## Cer with a 24:2 acyl chain

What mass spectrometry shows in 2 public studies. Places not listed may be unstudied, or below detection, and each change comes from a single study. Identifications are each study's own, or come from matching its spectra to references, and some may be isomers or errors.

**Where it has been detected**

- epididymal adipose tissue (Mus musculus); 1 study
- cerebral cortex (Mus musculus); 1 study
- liver (Mus musculus); 1 study
- skeletal muscle (Mus musculus); 1 study